LTBP4 – Latent transforming growth factor beta binding protein 4 in Bos taurus

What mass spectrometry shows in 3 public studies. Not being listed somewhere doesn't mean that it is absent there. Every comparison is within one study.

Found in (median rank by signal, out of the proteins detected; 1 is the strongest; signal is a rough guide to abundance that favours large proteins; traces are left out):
  rumen epithelium: #450 of 3000 (1 study)

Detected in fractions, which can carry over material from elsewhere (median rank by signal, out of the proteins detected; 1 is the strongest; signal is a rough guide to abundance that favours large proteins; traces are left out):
  ovarian cortex, decellularized extracellular matrix: #130 of 1900 (1 study)
  ovarian medulla, decellularized extracellular matrix: #170 of 2200 (1 study)
  oviduct, decellularized extracellular matrix: #200 of 2500 (1 study)
  endometrium, decellularized extracellular matrix: #480 of 1900 (1 study)

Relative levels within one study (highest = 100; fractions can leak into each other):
  ovarian cortex decellularized extracellular matrix 100, ovarian medulla decellularized extracellular matrix 82, oviduct decellularized extracellular matrix 54, endometrium decellularized extracellular matrix 16

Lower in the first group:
  culture medium of knee articular cartilage explants from 1-2-week-old calves | TNFα/IL-6/sIL-6R cytokines vs untreated | 2.1-fold (n=3)
  culture medium of knee articular cartilage explants from 1-2-week-old calves | dexamethasone vs untreated | 1.6-fold (n=3)

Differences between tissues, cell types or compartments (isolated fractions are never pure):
  Bos taurus decellularized extracellular matrix | endometrium vs oviduct | 3.4-fold lower (n=10)